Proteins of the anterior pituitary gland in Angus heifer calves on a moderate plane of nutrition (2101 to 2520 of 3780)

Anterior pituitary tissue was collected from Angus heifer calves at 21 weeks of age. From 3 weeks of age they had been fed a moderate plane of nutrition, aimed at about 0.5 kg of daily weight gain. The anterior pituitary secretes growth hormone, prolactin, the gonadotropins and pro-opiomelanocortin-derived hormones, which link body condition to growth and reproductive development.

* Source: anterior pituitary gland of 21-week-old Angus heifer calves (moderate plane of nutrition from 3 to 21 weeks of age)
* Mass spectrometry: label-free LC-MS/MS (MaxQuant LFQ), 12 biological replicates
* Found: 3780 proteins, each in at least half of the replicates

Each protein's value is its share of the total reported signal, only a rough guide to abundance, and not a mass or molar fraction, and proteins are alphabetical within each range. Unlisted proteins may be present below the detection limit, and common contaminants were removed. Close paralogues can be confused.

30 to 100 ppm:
AASS (Alpha-aminoadipic semialdehyde synthase, mitochondrial); ABI1 (Abl-interactor 1); ABLIM1 (Uncharacterized protein); ACAD10 (Uncharacterized protein); ADAM10 (Disintegrin and metalloproteinase domain-containing protein 10); ADIPOQ (Adiponectin); ADNP (Uncharacterized protein); AKT1 (RAC-alpha serine/threonine-protein kinase); ALDH16A1 (Aldehyde dehydrogenase family 16 member A1); ALDH1L2 (10-formyltetrahydrofolate dehydrogenase); AOX1 (Aldehyde oxidase 1); AP3B2 (AP-3 complex subunit beta); APLP1 (Uncharacterized protein); APLP2 (Uncharacterized protein); ARFGAP1 (Uncharacterized protein); ARHGAP17 (Uncharacterized protein); ARHGAP18 (Uncharacterized protein); ARL8A (Uncharacterized protein); ARMCX3 (Uncharacterized protein); ascc3 (Activating signal cointegrator 1 complex subunit 3); ATAD1 (Outer mitochondrial transmembrane helix translocase); ATP1A3 (Sodium/potassium-transporting ATPase subunit alpha); ATP6AP1 (V-type proton ATPase subunit S1); ATP6AP2 (Renin receptor); BCL2L13 (Uncharacterized protein); BDH1 (D-beta-hydroxybutyrate dehydrogenase, mitochondrial).
BRIX1 (Ribosome biogenesis protein BRX1 homolog); BROX (Uncharacterized protein); BRWD2 (BRWD2 protein); BTF3 (Transcription factor BTF3); CAP2 (Adenylyl cyclase-associated protein); CARM1 (Uncharacterized protein); CC2D1A (CC2D1A protein); CCDC6 (Uncharacterized protein); CD44 (CD44 antigen); CD81 (CD81 antigen); CDH1 (Cadherin-1); CGREF1 (Cell growth regulator with EF-hand domain 1); CHP1 (Calcineurin B homologous protein 1); CLASP2 (Uncharacterized protein); CLGN (Calmegin); CLSTN1 (Uncharacterized protein); CNN2 (Calponin-2); COA3 (Cytochrome c oxidase assembly factor 3 homolog, mitochondrial); COASY (Uncharacterized protein); COG1 (Uncharacterized protein); COG2 (Uncharacterized protein); COG4 (Conserved oligomeric Golgi complex subunit 4); COG6 (Conserved oligomeric Golgi complex subunit 6); COL3A1 (Collagen alpha-1(III) chain); COPS8 (COPS8 protein); CPSF7 (Uncharacterized protein).
CREG1 (Uncharacterized protein); CROCC (Uncharacterized protein); CRYM (Ketimine reductase mu-crystallin); CSNK2A2 (Casein kinase II subunit alpha'); CTBP2 (C-terminal-binding protein 2); CTSF (Cathepsin F); CUL4A (Uncharacterized protein); CUL7 (Uncharacterized protein); DBT (Lipoamide acyltransferase component of branched-chain alpha-keto acid dehydrogenase complex, mitochondrial); DDI2 (Uncharacterized protein); DHX29 (ATP-dependent RNA helicase DHX29); DNAJC11 (DnaJ homolog subfamily C member 11); DOCK7 (Uncharacterized protein); DOCK9 (Uncharacterized protein); DPP7 (Uncharacterized protein); DSCR3 (DSCR3 protein); DTD2 (Uncharacterized protein); DUSP3 (DUSP3 protein); DYSF (Dysferlin); E1BNK6 (Uncharacterized protein); ECE1 (Endothelin-converting enzyme 1); EMC7 (Endoplasmic reticulum membrane protein complex subunit 7); ERLEC1 (Uncharacterized protein); ERMP1 (Uncharacterized protein); ETHE1 (Persulfide dioxygenase ETHE1, mitochondrial); EXOC2 (Uncharacterized protein).
F1MMZ9 (Uncharacterized protein); FAM120B (Constitutive coactivator of peroxisome proliferator-activated receptor gamma); FAM120C (Uncharacterized protein); FAM162A (Protein FAM162A); FBLN5 (Fibulin-5); FKBP8 (Peptidylprolyl isomerase); FKBP9 (Peptidyl-prolyl cis-trans isomerase FKBP9); FNBP1L (Uncharacterized protein); FNDC3A (Uncharacterized protein); FUBP3 (FUBP3 protein); FUNDC2 (FUN14 domain-containing protein 2); GALNS (Uncharacterized protein); GAPVD1 (GTPase-activating protein and VPS9 domain-containing protein 1); GBAS (Glioblastoma amplified sequence); GCA (Uncharacterized protein); GCSH (Glycine cleavage system H protein, mitochondrial); GGA1 (Uncharacterized protein); GGH (Gamma-glutamyl hydrolase); GNAI3 (Guanine nucleotide binding protein (G protein), alpha inhibiting activity polypeptide 3); GNE (Uncharacterized protein); GNG10 (Guanine nucleotide-binding protein subunit gamma); GNMT (Glycine N-methyltransferase); GNPDA1 (Glucosamine-6-phosphate deaminase 1); GOLGA4 (Uncharacterized protein); GOLPH3L (Golgi phosphoprotein 3-like); GPC4 (Uncharacterized protein).
GPRIN3 (Uncharacterized protein); GPSM1 (Uncharacterized protein); GPX7 (Glutathione peroxidase 7); GRHPR (Uncharacterized protein); GSTK1 (Glutathione S-transferase kappa); GSTO1 (Uncharacterized protein); GUK1 (Guanylate kinase); HDAC1 (Histone deacetylase 1); HIP1R (Uncharacterized protein); HM13 (Uncharacterized protein); HMGN3 (High mobility group nucleosome-binding domain-containing protein 3); HSD17B8 (Uncharacterized protein); HYI (Putative hydroxypyruvate isomerase); IFIT5 (Interferon-induced protein with tetratricopeptide repeats 5); IGFBP2 (Insulin-like growth factor-binding protein 2); ILKAP (Integrin-linked kinase-associated serine/threonine phosphatase 2C); ISG15 (Ubiquitin-like protein ISG15); ITPA (Inosine triphosphate pyrophosphatase); KDM1A (Uncharacterized protein); KIF3B (Kinesin-like protein); KNG2 (Kininogen-2); KPNA4 (Importin subunit alpha); KPNA6 (Importin subunit alpha-7); LACTB (Serine beta-lactamase-like protein LACTB, mitochondrial); LAMTOR2 (Ragulator complex protein LAMTOR2); LARP7 (Uncharacterized protein).
LOC286871 (Uterine milk protein); LXN (Uncharacterized protein); M6PR (Cation-dependent mannose-6-phosphate receptor); M6PRBP1 (Perilipin); MAPK8IP3 (Mitogen-activated protein kinase 8 interacting protein 3 isoform 1); MBLAC2 (Acyl-coenzyme A thioesterase MBLAC2); MCU (Uncharacterized protein); METAP1 (Methionine aminopeptidase 1); METTL26 (Methyltransferase-like 26); MFAP2 (Microfibrillar-associated protein 2); MFAP5 (Microfibrillar-associated protein 5); MFF (Mitochondrial fission factor); MFN2 (Uncharacterized protein); MGC151537 (MGC151537 protein); MGC165862 (MGC165862 protein); MPC2 (Mitochondrial pyruvate carrier); MPP1 (55 kDa erythrocyte membrane protein); MSH2 (DNA mismatch repair protein Msh2); MSI1 (Uncharacterized protein); MTA1 (Uncharacterized protein); MTARC2 (Mitochondrial amidoxime reducing component 2); NAA10 (N-alpha-acetyltransferase 10); NBEA (Uncharacterized protein); NDUFA11 (NADH dehydrogenase [ubiquinone] 1 alpha subcomplex subunit 11); NDUFB3 (NADH dehydrogenase [ubiquinone] 1 beta subcomplex subunit 3); NDUFS4 (NADH dehydrogenase [ubiquinone] iron-sulfur protein 4, mitochondrial).
NDUFS7 (NADH dehydrogenase [ubiquinone] iron-sulfur protein 7, mitochondrial); NENF (Neudesin); NF1 (Uncharacterized protein); NFIA (Nuclear factor 1); NOL3 (Uncharacterized protein); NPC2 (NPC intracellular cholesterol transporter 2); NRCAM (Uncharacterized protein); NT5DC2 (Uncharacterized protein); NUB1 (NEDD8 ultimate buster 1); NUP54 (Uncharacterized protein); OARD1 (ADP-ribose glycohydrolase OARD1); OS9 (Protein OS-9); OSBPL2 (Oxysterol-binding protein); PBDC1 (Uncharacterized protein); PCSK2 (Neuroendocrine convertase 2); PDE6D (Retinal rod rhodopsin-sensitive cGMP 3',5'-cyclic phosphodiesterase subunit delta); PDPR (Pyruvate dehydrogenase phosphatase regulatory subunit, mitochondrial); PECAM1 (Platelet endothelial cell adhesion molecule); PFDN1 (Prefoldin subunit 1); PFDN5 (Prefoldin subunit 5); PICALM (Uncharacterized protein); PIGS (GPI-anchor transamidase component PIGS); PIP4K2B (Uncharacterized protein); PLEKHB2 (PLEKHB2 protein); PLRG1 (Pleiotropic regulator 1); PNPLA6 (Uncharacterized protein).
POGLUT1 (Protein O-glucosyltransferase 1); POLR2A (DNA-directed RNA polymerase II subunit RPB1); POLR2E (DNA-directed RNA polymerases I, II, and III subunit RPABC1); PPCS (PPCS protein); PPOX (Protoporphyrinogen oxidase); PPP1R8 (Nuclear inhibitor of protein phosphatase 1); PPP2R5D (Uncharacterized protein); PREPL (Uncharacterized protein); PRKAA1 (Non-specific serine/threonine protein kinase); PRKRA (Interferon-inducible double-stranded RNA-dependent protein kinase activator A); PRPF3 (U4/U6 small nuclear ribonucleoprotein Prp3); PSMB10 (Proteasome subunit beta type-10); PTK2 (Uncharacterized protein); PTPRF (Receptor-type tyrosine-protein phosphatase F); PTRH2 (Peptidyl-tRNA hydrolase 2, mitochondrial); PXN (Uncharacterized protein); RAB25 (Ras-related protein Rab-25); RABEP2 (Rab GTPase-binding effector protein 2); RBM12 (Uncharacterized protein); RBM12B (Uncharacterized protein); RBM25 (Uncharacterized protein); RBX1 (E3 ubiquitin-protein ligase RBX1); REPS1 (Uncharacterized protein); RER1 (Protein RER1); RING1 (Uncharacterized protein); RMDN1 (Regulator of microtubule dynamics protein 1).
RPA2 (Replication protein A2, 32kDa); RRAGA (Ras-related GTP-binding protein A); RSL1D1 (Ribosomal L1 domain-containing protein 1); RTL8A (Retrotransposon Gag-like protein 8); S100A13 (Protein S100-A13); SAMHD1 (Deoxynucleoside triphosphate triphosphohydrolase SAMHD1); SCAMP3 (Secretory carrier-associated membrane protein 3); SCFD2 (Sec1 family domain containing 2); SCRN3 (Secernin-3); SEC11A (Signal peptidase complex catalytic subunit SEC11A); SEC14L3 (Uncharacterized protein); SEC61G (Protein transport protein Sec61 subunit gamma); SERPINA3-4 (Serpin A3-4); SF3B14 (Splicing factor 3B, 14 kDa subunit); SFRS11 (Splicing factor, arginine/serine-rich 11); SFRS5 (SFRS5 protein); SIL1 (Nucleotide exchange factor SIL1); SIRT2 (Uncharacterized protein); SLC16A1 (Monocarboxylate transporter 1); SLC3A2 (SLC3A2 protein); SLC8A2 (Uncharacterized protein); SLC9A3R2 (Na(+)/H(+) exchange regulatory cofactor NHE-RF); SMAP (Small acidic protein); SNCA (Alpha-synuclein); SNRPG (Small nuclear ribonucleoprotein G); SNW1 (SNW domain-containing protein 1).
SNX4 (Sorting nexin-4); SORBS3 (Sorbin and SH3 domain containing 3); SPART (Spartin); SPIN1 (Uncharacterized protein); SPTLC1 (Serine palmitoyltransferase 1); SQSTM1 (Uncharacterized protein); STAG2 (Uncharacterized protein); STT3B (STT3B protein); STUB1 (Uncharacterized protein); STX18 (Uncharacterized protein); STX1A (Syntaxin-1A); STXBP3 (Uncharacterized protein); SUMO1 (Small ubiquitin-related modifier 1); SYT1 (Synaptotagmin-1); SYTL4 (Uncharacterized protein); TAF15 (Uncharacterized protein); TCF25 (Uncharacterized protein); TCN2 (Transcobalamin-2); THNSL1 (Uncharacterized protein); THTPA (Thiamine-triphosphatase); TMEM163 (Transmembrane protein 163); TMEM33 (Uncharacterized protein); TMTC3 (Uncharacterized protein); TOMM22 (Mitochondrial import receptor subunit TOM22 homolog); TOR1A (TOR1A protein); TRA2A (Transformer 2 alpha homolog (Drosophila)).
TSFM (Elongation factor Ts, mitochondrial); TSNAX (Uncharacterized protein); TSTA3 (Tissue specific transplantation antigen P35B); UBE4B (UBE4B protein); UBXN6 (UBX domain-containing protein 6); UBXN7 (UBX domain-containing protein 7); UFC1 (Ubiquitin-fold modifier-conjugating enzyme 1); UFD1L (Ubiquitin fusion degradation 1 like); UQCR10 (Cytochrome b-c1 complex subunit 9); USE1 (Unconventional SNARE in the ER 1 homolog (S. cerevisiae)); USP15 (Ubiquitin carboxyl-terminal hydrolase 15); VPS11 (Uncharacterized protein); VPS4A (Uncharacterized protein); VTA1 (Vacuolar protein sorting-associated protein VTA1 homolog); WASHC5 (Uncharacterized protein); WBSCR27 (Methyltransferase like 27); WDR44 (WD repeat-containing protein 44); WDR77 (Methylosome protein WDR77); WFS1 (Uncharacterized protein); XPNPEP1 (Xaa-Pro aminopeptidase 1); XRCC5 (Uncharacterized protein); ZFPL1 (Zinc finger protein-like 1); ZFR (Uncharacterized protein); ZMPSTE24 (Uncharacterized protein).

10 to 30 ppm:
AACS (Uncharacterized protein); ABCC1 (Multidrug resistance-associated protein 1); ACTL6B (Actin-like protein 6B); ADPRH (ADP-ribosylhydrolase ARH1); ADPRS (ADP-ribosylhydrolase ARH3); AGT (Angiotensinogen); AKAP2 (Paralemmin 2); AP3M2 (Uncharacterized protein); ARFGEF1 (Brefeldin A-inhibited guanine nucleotide-exchange protein 1); ARFGEF3 (Uncharacterized protein); ARL2 (ADP-ribosylation factor-like protein 2); ATXN2L (Uncharacterized protein); AUH (Uncharacterized protein).
BoLA-DRA (BoLA-DR-alpha); BPNT2 (Golgi-resident adenosine 3',5'-bisphosphate 3'-phosphatase); BUD31 (Protein BUD31 homolog); C19orf70 (MICOS complex subunit MIC13); C8H9ORF46 (Chromosome 9 open reading frame 46 ortholog); CAND2 (Uncharacterized protein); CAPN6 (Uncharacterized protein); CDK5 (Cyclin-dependent kinase 5); CDK6 (Uncharacterized protein); CFDP1 (Craniofacial development protein 1); CFL2 (Cofilin-2); CHERP (CHERP protein); CORO7 (Coronin-7).
CSK (Tyrosine-protein kinase CSK); CSNK1A1 (Casein kinase I isoform alpha); CTNNBL1 (Beta-catenin-like protein 1); CTSC (Dipeptidyl peptidase 1); CYCS (Cytochrome c); DCTN6 (Dynactin subunit 6); DERA (Deoxyribose-phosphate aldolase); DHRS11 (Dehydrogenase/reductase SDR family member 11); DSG2 (Uncharacterized protein); EIF2B4 (Translation initiation factor eIF2B subunit delta); EMC2 (ER membrane protein complex subunit 2); EPB41L1 (Uncharacterized protein); ERGIC3 (Endoplasmic reticulum-Golgi intermediate compartment protein 3).
ERI3 (ERI1 exoribonuclease 3); EXOC8 (Exocyst complex component 8); F9 (Coagulation factor IX); FAM91A1 (Uncharacterized protein); FAM98A (Uncharacterized protein); FBXO22 (FBXO22 protein); FCGRT (Uncharacterized protein); FHIT (Bis(5'-adenosyl)-triphosphatase); FXR1 (RNA-binding protein FXR1); G3N1H5 (Ig-like domain-containing protein); G3N3E6 (Uncharacterized protein); G5E6S3 (Uncharacterized protein); GALC (Uncharacterized protein).
GAR1 (H/ACA ribonucleoprotein complex subunit); GCHFR (GTP cyclohydrolase 1 feedback regulatory protein); GLIPR2 (GLI pathogenesis-related 2); GNPTG (N-acetylglucosamine-1-phosphotransferase subunit gamma); GOLPH3 (Golgi phosphoprotein 3 (Coat-protein)); GPHN (Uncharacterized protein); HIKESHI (Protein Hikeshi); INPP1 (Inositol polyphosphate 1-phosphatase); ITGAV (Integrin alpha-V); KDELC2 (Protein O-glucosyltransferase 3); LDHA (L-lactate dehydrogenase A chain); LIPA (Lipase); LMAN2L (VIP36-like protein).
LOC525947 (Serotransferrin-like); MAPK14 (Mitogen-activated protein kinase); MAPRE2 (Microtubule-associated protein RP/EB family member 2); MINDY1 (Ubiquitin carboxyl-terminal hydrolase MINDY-1); NAGK (N-acetyl-D-glucosamine kinase); NDUFB7 (NADH dehydrogenase [ubiquinone] 1 beta subcomplex subunit 7); NEBL (Uncharacterized protein); NEMF (Uncharacterized protein); NUDT2 (Bis(5'-nucleosyl)-tetraphosphatase [asymmetrical]); NUPL1 (NUPL1 protein); PANK4 (Uncharacterized protein); PDHX (Pyruvate dehydrogenase protein X component); PFDN6 (Prefoldin subunit 6).
PKP3 (Plakophilin-3); PPIL1 (Peptidyl-prolyl cis-trans isomerase-like 1); PPM1F (Uncharacterized protein); PPP1CA (Serine/threonine-protein phosphatase PP1-alpha catalytic subunit); PPP3R1 (Calcineurin subunit B type 1); PPP6C (Serine/threonine-protein phosphatase); PRRC2A (Uncharacterized protein); PTGR3 (Prostaglandin reductase-3); PTP4A2 (PTP4A2 protein); PWP1 (Periodic tryptophan protein 1 homolog); RABGGTA (Geranylgeranyl transferase type-2 subunit alpha); RABL6 (Rab-like protein 6); RAD50 (Uncharacterized protein).
RBBP9 (Uncharacterized protein); RDH11 (Uncharacterized protein); RHBDD2 (Uncharacterized protein); RHEB (GTP-binding protein Rheb); RHOT1 (Mitochondrial Rho GTPase 1); SART1 (Uncharacterized protein); SCO1 (Protein SCO1 homolog, mitochondrial); SCPEP1 (Carboxypeptidase); SCRIB (Uncharacterized protein); SEPTIN3 (Neuronal-specific septin-3); SERPINA3-8 (Serpin A3-8); SEZ6L2 (Seizure 6-like protein 2); SGPL1 (SGPL1 protein).
SGSM1 (Uncharacterized protein); SMARCD2 (SWI/SNF-related matrix-associated actin-dependent regulator of chromatin subfamily D member 2); SNX17 (Sorting nexin-17); SORBS2 (Sorbin and SH3 domain containing 2); SORT1 (Sortilin); SPAG9 (Uncharacterized protein); SPP2 (Secreted phosphoprotein 24); SRP14 (Signal recognition particle 14 kDa protein); STRN3 (Striatin-3); SURF4 (Surfeit locus protein 4); TBC1D15 (Uncharacterized protein); TMEM22 (Transmembrane protein 22); TMEM245 (Transmembrane protein 245).
TMEM55B (Transmembrane protein 55B); TMEM59 (Transmembrane protein 59); TMOD2 (Uncharacterized protein); TNIK (Uncharacterized protein); TNS3 (Uncharacterized protein); TPMT (Thiopurine S-methyltransferase); TPPP (Tubulin polymerization-promoting protein); TSC22D1 (TSC22 domain family protein 1); TSG101 (TSG101 protein); TUBG1/TUBG2 (Tubulin gamma-1 chain); UBA3 (Ubiquitin-like modifier activating enzyme 3); USP39 (USP39 protein); VKORC1 (Vitamin K epoxide reductase complex subunit 1).
VPS18 (VPS18 protein); VPS45 (Uncharacterized protein); VTI1B (Vesicle transport through interaction with t-SNAREs homolog 1B); WDR37 (Uncharacterized protein); XRCC6 (Uncharacterized protein); YIPF5 (Protein YIPF5).